Rem2 (GTP-binding protein REM 2) in Rattus norvegicus

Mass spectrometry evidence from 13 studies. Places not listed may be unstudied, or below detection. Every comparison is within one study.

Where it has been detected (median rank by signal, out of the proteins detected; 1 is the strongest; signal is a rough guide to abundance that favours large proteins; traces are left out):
INS-1E cells  #1400 of 10000 (1 study)
trigeminal ganglion  #1200 of 4800 (1 study)
INS-1 cells  #1600 of 5000 (1 study)
INS-1 832/13 cells  #1300 of 3200 (1 study)
PC12 cells  #1300 of 1900 (1 study)
hippocampus  #3800 of 6800 (4 studies, 2800 to 5600)
spinal cord  #3800 of 6000 (2 studies, 2800 to 4800)
cerebellum molecular layer  #3600 of 5100 (1 study)
neurointermediate lobe of pituitary  #4400 of 7000 (1 study)

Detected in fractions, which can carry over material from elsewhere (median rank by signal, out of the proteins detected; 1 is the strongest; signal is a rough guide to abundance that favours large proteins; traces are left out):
INS-1E cells, cytoplasm  #590 of 6800 (1 study)

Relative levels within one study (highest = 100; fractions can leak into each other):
fractions of INS-1E cells: cytoplasm 100, whole 25, nucleus 1, membranes 1

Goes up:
ATG5 knockout vs wild type, in rat PC12 cells (total cell lysate): 2.4× (n=3)

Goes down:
NHE6 knockout vs wild type, in hippocampus of 8.5-month-old male rats: 1.7× (n=7)

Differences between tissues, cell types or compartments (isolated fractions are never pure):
cytoplasm vs total lysate, in Rattus norvegicus INS-1E cells: 2.9× higher (n=3)
membrane fraction vs total lysate, in Rattus norvegicus INS-1E cells: 23× lower (n=3)
nucleus vs total lysate, in Rattus norvegicus INS-1E cells: 18× lower (n=3)